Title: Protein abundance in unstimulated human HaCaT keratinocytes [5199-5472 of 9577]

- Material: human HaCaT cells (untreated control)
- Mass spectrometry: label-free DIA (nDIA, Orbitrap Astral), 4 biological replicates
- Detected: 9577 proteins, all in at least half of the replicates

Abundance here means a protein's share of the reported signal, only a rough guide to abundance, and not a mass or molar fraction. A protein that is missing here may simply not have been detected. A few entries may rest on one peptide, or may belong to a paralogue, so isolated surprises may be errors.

- Nuclear speckle splicing regulatory protein 1 (NSRP1) | 16 ppm
- Lysosomal acid phosphatase (ACP2) | 16 ppm
- Phospholipase D2 (PLD2) | 16 ppm
- Histone acetyltransferase p300 (EP300) | 16 ppm
- Protein WWC2 (WWC2) | 16 ppm
- Segment polarity protein dishevelled homolog DVL-3 (DVL3) | 16 ppm
- E3 ubiquitin-protein ligase RNF25 (RNF25) | 16 ppm
- ADP-ribosylation factor GTPase-activating protein 3 (ARFGAP3) | 16 ppm
- RBBP8 N-terminal-like protein (RBBP8NL) | 16 ppm
- Zinc finger matrin-type protein 2 (ZMAT2) | 16 ppm
- Zinc finger protein 609 (ZNF609) | 16 ppm
- Helicase SRCAP (SRCAP) | 16 ppm
- Nonsense-mediated mRNA decay factor SMG7 (SMG7) | 16 ppm
- Chromodomain-helicase-DNA-binding protein 2 (CHD2) | 16 ppm
- mRNA-capping enzyme (RNGTT) | 16 ppm
- DNA dC->dU-editing enzyme APOBEC-3C (APOBEC3C) | 16 ppm
- Cytospin-A (SPECC1L) | 16 ppm
- Cytosolic iron-sulfur assembly component 3 (CIAO3) | 16 ppm
- Kinesin-associated protein 3 (KIFAP3) | 16 ppm
- Glutathione hydrolase 1 proenzyme (GGT1) | 16 ppm
- Protein spinster homolog 1 (SPNS1) | 16 ppm
- Tyrosine-protein phosphatase non-receptor type 3 (PTPN3) | 16 ppm
- Kynurenine--oxoglutarate transaminase 1 (KYAT1) | 16 ppm
- D-2-hydroxyglutarate dehydrogenase, mitochondrial (D2HGDH) | 16 ppm
- Insulin-like growth factor 1 receptor (IGF1R) | 16 ppm
- RAD50-interacting protein 1 (RINT1) | 16 ppm
- RILP-like protein 1 (RILPL1) | 16 ppm
- DNA repair protein complementing XP-C cells (XPC) | 16 ppm
- Derlin-2 (DERL2) | 16 ppm
- Eukaryotic translation initiation factor 1A, X-chromosomal (EIF1AX) | 16 ppm
- Zinc finger protein 830 (ZNF830) | 16 ppm
- DnaJ homolog subfamily B member 2 (DNAJB2) | 16 ppm
- M-phase inducer phosphatase 3 (CDC25C) | 16 ppm
- Nonsense-mediated mRNA decay factor SMG5 (SMG5) | 16 ppm
- Ubiquinol-cytochrome c reductase complex assembly factor 6 (UQCC6) | 15 ppm
- Integrin alpha-4 (ITGA4) | 15 ppm
- DNA-directed RNA polymerase II subunit GRINL1A (POLR2M) | 15 ppm
- Phosphoglycerate kinase 2 (PGK2) | 15 ppm
- Semaphorin-4B (SEMA4B) | 15 ppm
- Trophoblast glycoprotein (TPBG) | 15 ppm
- Macrophage-stimulating protein receptor (MST1R) | 15 ppm
- Neuronal growth regulator 1 (NEGR1) | 15 ppm
- Fibronectin type-III domain-containing protein 3A (FNDC3A) | 15 ppm
- Baculoviral IAP repeat-containing protein 2 (BIRC2) | 15 ppm
- Mitochondrial tRNA methylthiotransferase CDK5RAP1 (CDK5RAP1) | 15 ppm
- Sulfhydryl oxidase 1 (QSOX1) | 15 ppm
- Allograft inflammatory factor 1-like (AIF1L) | 15 ppm
- Protein ecdysoneless homolog (ECD) | 15 ppm
- Distal membrane-arm assembly complex protein 2 (DMAC2) | 15 ppm
- Alpha- and gamma-adaptin-binding protein p34 (AAGAB) | 15 ppm
- Ankyrin repeat and LEM domain-containing protein 2 (ANKLE2) | 15 ppm
- Na(+)/H(+) exchange regulatory cofactor NHE-RF2 (NHERF2) | 15 ppm
- NF-kappa-B inhibitor beta (NFKBIB) | 15 ppm
- DnaJ homolog subfamily C member 21 (DNAJC21) | 15 ppm
- Ras-related protein Rab-11A (RAB11A) | 15 ppm
- USP6 N-terminal-like protein (USP6NL) | 15 ppm
- TBC1 domain family member 4 (TBC1D4) | 15 ppm
- Calcium-binding protein 39-like (CAB39L) | 15 ppm
- Microtubule cross-linking factor 1 (MTCL1) | 15 ppm
- Valine--tRNA ligase, mitochondrial (VARS2) | 15 ppm
- TNFAIP3-interacting protein 1 (TNIP1) | 15 ppm
- GDP-fucose protein O-fucosyltransferase 2 (POFUT2) | 15 ppm
- Prostaglandin G/H synthase 1 (PTGS1) | 15 ppm
- Tyrosine-protein kinase JAK2 (JAK2) | 15 ppm, found in 3 of 4
- Sorting nexin-11 (SNX11) | 15 ppm
- DNA topoisomerase 3-alpha (TOP3A) | 15 ppm
- F-box only protein 21 (FBXO21) | 15 ppm
- Acyl-coenzyme A diphosphatase FITM2 (FITM2) | 15 ppm
- Transcription initiation factor TFIID subunit 4 (TAF4) | 15 ppm
- 2-hydroxyacyl-CoA lyase 1 (HACL1) | 15 ppm
- Nuclear receptor coactivator 7 (NCOA7) | 15 ppm
- Pseudouridylate synthase PUS7L (PUS7L) | 15 ppm
- Lon protease homolog 2, peroxisomal (LONP2) | 15 ppm
- DNA-directed RNA polymerase III subunit RPC4 (POLR3D) | 15 ppm
- Synaptojanin-1 (SYNJ1) | 15 ppm
- ELAV-like protein 4 (ELAVL4) | 15 ppm
- Triple functional domain protein (TRIO) | 15 ppm
- GA-binding protein subunit beta-1 (GABPB1) | 15 ppm
- Uncharacterized protein KIAA1671 (KIAA1671) | 15 ppm
- Hepatoma-derived growth factor-related protein 3 (HDGFL3) | 15 ppm
- Dysferlin (DYSF) | 15 ppm
- Transmembrane protein 192 (TMEM192) | 15 ppm
- Ribonuclease P protein subunit p40 (RPP40) | 15 ppm
- Nucleolus and neural progenitor protein (NEPRO) | 15 ppm
- SPARC (SPARC) | 15 ppm
- Very long chain fatty acid elongase 5 (ELOVL5) | 15 ppm
- Transmembrane protease serine 4 (TMPRSS4) | 15 ppm
- Uridine-cytidine kinase-like 1 (UCKL1) | 15 ppm
- Cyclin-T1 (CCNT1) | 15 ppm
- Beta-arrestin-1 (ARRB1) | 15 ppm
- Mitochondrial transcription rescue factor 1 (MTRES1) | 15 ppm
- Serine/threonine-protein kinase 17A (STK17A) | 15 ppm
- Tight junction protein ZO-3 (TJP3) | 15 ppm
- E3 ubiquitin-protein ligase TRIM11 (TRIM11) | 15 ppm
- Deoxyguanosine kinase, mitochondrial (DGUOK) | 15 ppm
- Putative Polycomb group protein ASXL2 (ASXL2) | 15 ppm
- Lymphocyte function-associated antigen 3 (CD58) | 15 ppm
- COMM domain-containing protein 1 (COMMD1) | 15 ppm
- Receptor-interacting serine/threonine-protein kinase 2 (RIPK2) | 15 ppm
- Syndetin (VPS50) | 15 ppm
- Arginyl-tRNA--protein transferase 1 (ATE1) | 15 ppm
- Krueppel-like factor 3 (KLF3) | 15 ppm
- WD repeat-containing protein 76 (WDR76) | 15 ppm
- Lengsin (LGSN) | 15 ppm
- Neutral amino acid uniporter 4 (SLC36A4) | 15 ppm
- Nuclear factor related to kappa-B-binding protein (NFRKB) | 15 ppm
- Neuromedin-U (NMU) | 15 ppm
- Protein AF1q (MLLT11) | 15 ppm
- Mediator of RNA polymerase II transcription subunit 10 (MED10) | 15 ppm
- Neuronal calcium sensor 1 (NCS1) | 15 ppm
- Long-chain-fatty-acid--CoA ligase 5 (ACSL5) | 15 ppm
- Probable proline--tRNA ligase, mitochondrial (PARS2) | 15 ppm
- G1/S-specific cyclin-D1 (CCND1) | 15 ppm
- Neurobeachin-like protein 2 (NBEAL2) | 15 ppm
- Amyloid-beta precursor protein (APP) | 15 ppm
- DNA-directed RNA polymerase II subunit RPB11-a (POLR2J) | 15 ppm
- Serine/threonine-protein kinase ATR (ATR) | 15 ppm
- E3 ubiquitin-protein ligase ARIH2 (ARIH2) | 15 ppm
- Endoribonuclease Dicer (DICER1) | 15 ppm
- Golgi reassembly-stacking protein 1 (GORASP1) | 15 ppm
- Arginine-hydroxylase NDUFAF5, mitochondrial (NDUFAF5) | 15 ppm
- Cytoplasmic tRNA 2-thiolation protein 2 (CTU2) | 15 ppm
- Anaphase-promoting complex subunit 16 (ANAPC16) | 15 ppm
- Phospholipid-transporting ATPase IF (ATP11B) | 15 ppm
- NGFI-A-binding protein 2 (NAB2) | 15 ppm
- Argininosuccinate lyase (ASL) | 15 ppm
- DNA excision repair protein ERCC-5 (ERCC5) | 15 ppm
- Probable aminopeptidase NPEPL1 (NPEPL1) | 15 ppm
- NADH dehydrogenase (ubiquinone) complex I, assembly factor 6 (NDUFAF6) | 15 ppm
- Zinc finger FYVE domain-containing protein 9 (ZFYVE9) | 15 ppm
- Putative nucleoside diphosphate kinase (NME2P1) | 15 ppm
- Pleckstrin homology domain-containing family A member 7 (PLEKHA7) | 15 ppm
- Phosphatidylserine synthase 2 (PTDSS2) | 15 ppm
- Diphthine--ammonia ligase (DPH6) | 15 ppm
- Proteasome assembly chaperone 4 (PSMG4) | 15 ppm
- AT-rich interactive domain-containing protein 5B (ARID5B) | 15 ppm
- Ankyrin repeat domain-containing protein 10 (ANKRD10) | 15 ppm
- Vesicle transport protein SFT2C (SFT2D3) | 15 ppm
- Pleckstrin homology-like domain family A member 3 (PHLDA3) | 15 ppm
- Neurogenic locus notch homolog protein 1 (NOTCH1) | 15 ppm
- MAX gene-associated protein (MGA) | 15 ppm
- Solute carrier family 12 member 6 (SLC12A6) | 15 ppm
- Calpain-7 (CAPN7) | 15 ppm
- DNA fragmentation factor subunit beta (DFFB) | 15 ppm
- Y+L amino acid transporter 2 (SLC7A6) | 15 ppm
- Kinesin-like protein KIF15 (KIF15) | 15 ppm
- Zinc transporter ZIP6 (SLC39A6) | 15 ppm
- GPI ethanolamine phosphate transferase 3, catalytic subunit (PIGO) | 15 ppm
- N-alpha-acetyltransferase 30 (NAA30) | 15 ppm
- Rab-like protein 2A (RABL2A) | 15 ppm
- Ribosomal protein S6 kinase alpha-5 (RPS6KA5) | 15 ppm
- Transcription initiation factor TFIID subunit 12 (TAF12) | 15 ppm
- E3 ubiquitin-protein ligase RNF31 (RNF31) | 15 ppm
- Iron-sulfur cluster transfer protein NUBPL (NUBPL) | 15 ppm
- Protein 4.1 (EPB41) | 15 ppm
- Zinc finger protein 280C (ZNF280C) | 15 ppm
- Myotubularin-related protein 5 (SBF1) | 15 ppm
- Uncharacterized protein C1orf198 (C1orf198) | 15 ppm
- Putative methyltransferase-like protein 15P1 (METTL15P1) | 15 ppm
- Protein-arginine deiminase type-3 (PADI3) | 15 ppm
- Plasminogen receptor (KT) (PLGRKT) | 15 ppm
- Distal membrane-arm assembly complex protein 1 (DMAC1) | 15 ppm
- Peroxisomal carnitine O-octanoyltransferase (CROT) | 15 ppm
- Inositol polyphosphate 5-phosphatase K (INPP5K) | 15 ppm
- Inositol polyphosphate-5-phosphatase A (INPP5A) | 15 ppm
- Kelch domain-containing protein 8A (KLHDC8A) | 15 ppm
- Glutaminyl-peptide cyclotransferase-like protein (QPCTL) | 15 ppm
- Protein ECT2 (ECT2) | 14 ppm
- Protein HIRA (HIRA) | 14 ppm
- NmrA-like family domain-containing protein 1 (NMRAL1) | 14 ppm
- BLOC-1-related complex subunit 6 (BORCS6) | 14 ppm
- Integrator complex subunit 6 (INTS6) | 14 ppm
- 3-oxoacyl-[acyl-carrier-protein] synthase, mitochondrial (OXSM) | 14 ppm
- BSD domain-containing protein 1 (BSDC1) | 14 ppm
- Zinc finger C3H1 domain-containing protein (ZFC3H1) | 14 ppm
- RNA guanine-N7 methyltransferase-activating subunit-like protein (RAMACL) | 14 ppm
- LIM and cysteine-rich domains protein 1 (LMCD1) | 14 ppm
- Zinc finger protein 384 (ZNF384) | 14 ppm
- Mitotic checkpoint serine/threonine-protein kinase BUB1 beta (BUB1B) | 14 ppm
- Mitotic-spindle organizing protein 1 (MZT1) | 14 ppm
- Arf-GAP with SH3 domain, ANK repeat and PH domain-containing protein 1 (ASAP1) | 14 ppm
- Spermatogenesis-associated serine-rich protein 2 (SPATS2) | 14 ppm
- ARF GTPase-activating protein GIT2 (GIT2) | 14 ppm
- Myocyte-specific enhancer factor 2D (MEF2D) | 14 ppm
- AP-4 complex subunit epsilon-1 (AP4E1) | 14 ppm
- Cytochrome b-c1 complex subunit 6, mitochondrial (UQCRH) | 14 ppm
- Bromodomain-containing protein 8 (BRD8) | 14 ppm
- Reticulon-4 receptor-like 1 (RTN4RL1) | 14 ppm
- Dipeptidyl peptidase 2 (DPP7) | 14 ppm
- Ceramide synthase 3 (CERS3) | 14 ppm
- Protein-glutamine gamma-glutamyltransferase 2 (TGM2) | 14 ppm
- Histo-blood group ABO system transferase (ABO) | 14 ppm
- Induced myeloid leukemia cell differentiation protein Mcl-1 (MCL1) | 14 ppm
- Rab11 family-interacting protein 5 (RAB11FIP5) | 14 ppm
- Trimethyllysine dioxygenase, mitochondrial (TMLHE) | 14 ppm
- Serine/threonine-protein kinase MARK1 (MARK1) | 14 ppm
- Kelch domain-containing protein 4 (KLHDC4) | 14 ppm
- Small ribosomal subunit protein bS18m (MRPS18C) | 14 ppm
- Biotin--protein ligase (HLCS) | 14 ppm
- TBC1 domain family member 2B (TBC1D2B) | 14 ppm
- Uncharacterized protein C14orf119 (C14orf119) | 14 ppm
- Obscurin-like protein 1 (OBSL1) | 14 ppm
- CWF19-like protein 2 (CWF19L2) | 14 ppm
- CCR4-NOT transcription complex subunit 8 (CNOT8) | 14 ppm
- A-kinase anchor protein 10, mitochondrial (AKAP10) | 14 ppm
- G protein pathway suppressor 2 (GPS2) | 14 ppm
- Coiled-coil-helix-coiled-coil-helix domain-containing protein 7 (CHCHD7) | 14 ppm
- SWI/SNF-related matrix-associated actin-dependent regulator of chromatin subfamily A containing DEAD/H box 1 (SMARCAD1) | 14 ppm
- TLE family member 5 (TLE5) | 14 ppm
- Sulfotransferase 2B1 (SULT2B1) | 14 ppm
- Mediator of RNA polymerase II transcription subunit 11 (MED11) | 14 ppm
- Carbohydrate sulfotransferase 14 (CHST14) | 14 ppm
- Putative monooxygenase p33MONOX (KIAA1191) | 14 ppm
- Glutathione-specific gamma-glutamylcyclotransferase 2 (CHAC2) | 14 ppm
- Bromodomain-containing protein 1 (BRD1) | 14 ppm
- Hepatocyte growth factor receptor (MET) | 14 ppm
- DENN domain-containing protein 4C (DENND4C) | 14 ppm
- Pre-mRNA-processing factor 39 (PRPF39) | 14 ppm
- Transcription elongation factor, mitochondrial (TEFM) | 14 ppm
- Mechanosensitive cation channel TMEM63A (TMEM63A) | 14 ppm
- ADP-ribosylation factor-binding protein GGA3 (GGA3) | 14 ppm
- Beta-arrestin-2 (ARRB2) | 14 ppm
- Tyrosyl-DNA phosphodiesterase 2 (TDP2) | 14 ppm
- N(6)-adenosine-methyltransferase non-catalytic subunit METTL14 (METTL14) | 14 ppm
- Bifunctional epoxide hydrolase 2 (EPHX2) | 14 ppm
- Uncharacterized protein KIAA1143 (KIAA1143) | 14 ppm
- Protein mono-ADP-ribosyltransferase PARP12 (PARP12) | 14 ppm
- Programmed cell death protein 2-like (PDCD2L) | 14 ppm
- Peroxisomal acyl-coenzyme A oxidase 3 (ACOX3) | 14 ppm
- Guanosine-3',5'-bis(diphosphate) 3'-pyrophosphohydrolase MESH1 (HDDC3) | 14 ppm
- Acyl-CoA dehydrogenase family member 10 (ACAD10) | 14 ppm
- Iroquois-class homeodomain protein IRX-4 (IRX4) | 14 ppm
- Rab11 family-interacting protein 4 (RAB11FIP4) | 14 ppm
- Cytochrome P450 4F11 (CYP4F11) | 14 ppm
- Lysosomal cobalamin transporter ABCD4 (ABCD4) | 14 ppm
- Cyclin-dependent kinases regulatory subunit 2 (CKS2) | 14 ppm
- tRNA-splicing endonuclease subunit Sen54 (TSEN54) | 14 ppm
- E3 SUMO-protein ligase PIAS2 (PIAS2) | 14 ppm
- CMP-N-acetylneuraminate-beta-galactosamide-alpha-2,3-sialyltransferase 4 (ST3GAL4) | 14 ppm
- Rap guanine nucleotide exchange factor 6 (RAPGEF6) | 14 ppm
- Rho guanine nucleotide exchange factor 10 (ARHGEF10) | 14 ppm
- Histone-lysine N-methyltransferase EHMT2 (EHMT2) | 14 ppm
- Methyl-CpG-binding domain protein 1 (MBD1) | 14 ppm
- Serine/threonine-protein kinase SIK3 (SIK3) | 14 ppm
- Kelch-like protein 9 (KLHL9) | 14 ppm
- Snurportin-1 (SNUPN) | 14 ppm
- SWI/SNF-related matrix-associated actin-dependent regulator of chromatin subfamily E member 1-related (HMG20B) | 14 ppm
- Protocadherin beta-8 (PCDHB8) | 14 ppm
- Chronophin (PDXP) | 14 ppm
- CXXC-type zinc finger protein 1 (CXXC1) | 14 ppm
- Bis(monoacylglycero)phosphate synthase CLN5 (CLN5) | 14 ppm
- Caspase recruitment domain-containing protein 11 (CARD11) | 14 ppm
- Pleckstrin homology domain-containing family F member 1 (PLEKHF1) | 14 ppm
- STING ER exit protein (STEEP1) | 14 ppm
- Tudor-interacting repair regulator protein (NUDT16L1) | 14 ppm
- Serine/threonine-protein phosphatase 4 regulatory subunit 3B (PPP4R3B) | 14 ppm
- Phosphatidate cytidylyltransferase, mitochondrial (TAMM41) | 14 ppm
- Syntaxin-18 (STX18) | 14 ppm
- Lysine-specific demethylase 4A (KDM4A) | 14 ppm
- 4'-phosphopantetheine phosphatase (PANK4) | 14 ppm
- 7-methylguanosine phosphate-specific 5'-nucleotidase (NT5C3B) | 14 ppm
- Segment polarity protein dishevelled homolog DVL-1 (DVL1) | 14 ppm
- Proton-coupled zinc antiporter SLC30A9, mitochondrial (SLC30A9) | 14 ppm
- Mitogen-activated protein kinase kinase kinase 7 (MAP3K7) | 14 ppm
- E3 ubiquitin-protein ligase RNF113A (RNF113A) | 14 ppm
- Putative Ras-related protein Rab-1C (RAB1C) | 14 ppm
- Cytosolic phospholipase A2 (PLA2G4A) | 14 ppm
- Leucine-rich repeat-containing protein 42 (LRRC42) | 14 ppm
- ATP-dependent RNA helicase DDX55 (DDX55) | 14 ppm
- Phosphatidylinositol 5-phosphate 4-kinase type-2 alpha (PIP4K2A) | 14 ppm
- Disks large homolog 5 (DLG5) | 14 ppm
- Multiple PDZ domain protein (MPDZ) | 14 ppm
- Chloride intracellular channel protein 3 (CLIC3) | 14 ppm
- Sharpin (SHARPIN) | 14 ppm